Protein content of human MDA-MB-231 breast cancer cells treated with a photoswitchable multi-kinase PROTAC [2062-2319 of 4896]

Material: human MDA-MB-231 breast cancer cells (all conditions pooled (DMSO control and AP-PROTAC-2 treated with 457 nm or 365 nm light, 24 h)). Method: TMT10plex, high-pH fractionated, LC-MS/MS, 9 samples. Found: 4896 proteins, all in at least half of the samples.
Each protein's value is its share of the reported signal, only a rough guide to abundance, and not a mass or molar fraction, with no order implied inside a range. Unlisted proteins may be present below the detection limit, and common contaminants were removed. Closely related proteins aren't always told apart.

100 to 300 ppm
CAPZA2; DBI; MAPKAPK3; PDE12; PDXK; PRMT3; RPA2; SP100; TP53RK; VPS53; WDR62.

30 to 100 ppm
ACAA1; ACOX1; ACTR1B; ACYP1; ADAM9; AFF4; AKAP1; AKAP9; ANO10; AP2S1; APIP; ARHGAP17; ARMC1; ARMH3; ASPSCR1; ATP5MK.
BABAM1; BAIAP2L1; BCAT2; BDH1; BIN1; BLVRB; BOLA2; BRIX1; C9orf78; CBR3; CD47; CD63; CDK5; CDK5RAP3; CDK6; CDKN2AIP.
CEMIP2; CERS6; CERT1; CFAP20; CHD8; CHMP4A; CHP1; CIRBP; CLPTM1L; CMAS; CMBL; COG1; COPS6; CSTF1; CTNNAL1; CTSB.
CWC27; CWF19L1; CYB5B; CYB5R1; DCPS; DCTD; DDAH2; DDRGK1; DEF6; DERA; DHCR7; DIABLO; DIP2B; DNAAF5; DNAJC1; DNAJC10.
DR1; EFL1; EIF1AD; EIF2B3; EMC2; EMC7; EMD; EML2; EPG5; EPN1; ERCC3; EXOC3; EXOSC2; EXOSC9; FAM114A2; FAM120B.
FAM3C; FDFT1; FHIP2A; FLOT1; FRMD6; GIT2; GMPPA; GNA13; GNG12; GNS; GOLGA2; GRIPAP1; GTPBP4; HAT1; HAUS8; HECTD3.
HIBADH; HIF1AN; HIP1R; HMGN4; HNRNPLL; HRAS; IDI1; IGBP1; IMPDH1; IMUP; ITPK1; KIAA1217; KIF1C; KPNA4; LDLR; LIG3.
LMF2; LNPK; LSM6; MAN2A1; MAOA; MAP3K20; MAPK3; METTL13; METTL3; MLH1; MON2; MRPL58; MRPS2; MRPS31; MRPS35; MRRF.
MT-ATP6; MTCH1; MTPN; MVD; MVK; MYL9; MYO9B; NAXE; NCOA5; NEK7; NELFB; NELFCD; NEXN; NFKB1; NFS1; NNMT.
NOP2; NUB1; NUP37; NUP62; OS9; OTUD6B; PABPN1/BCL2L2; PACSIN3; PALS1; PALS2; PAXX; PCYT1A; PES1; PHAX; PHC2; PNPLA6.
PPA2; PPM1F; PPP2R1B; PPP6C; PRKAG1; PSMF1; PSMG1; PTMS; PTN; PTPN12; PTPN2; PTRH2; PURB; RAB13; RAB3GAP1; RABGGTA.
RAF1; RBBP7; RBM26; RGS10; RIOX2; RNF40; RP2; RRAGB/RRAGA; RRS1; SAP18; SBNO1; SCYL2; SEC24D; SEL1L; SEPHS1; SH3PXD2A.
SHMT1; SIN3A; SLC25A1; SLC29A1; SMAD5/SMAD1; SMAP1; SMNDC1; SNRPB/SNRPN; SPC25; SPTLC1; SPTLC2; SRSF11; STK3; STRN3; SUMF2; TAP2.
THUMPD3; TICAM2/TMED7; TMEM263; TMSB10; TRIM33; TRMT112; TSPO; TST; TUBGCP2; TXNDC12; TXNDC17; TXNDC9; U2AF1; UACA; UBA3; UBA5.
UBE2E3; UBE2H; UBE3A; UBE4A; UBXN4; UHRF1; UMPS; UPF2; UQCRQ; USP19; VANGL1; VAT1L; VPS45; VPS50; VTA1; WDR18.
WDR44; XPOT; XRCC4; YBX3; YES1/FYN; YTHDC2; ZC3H4.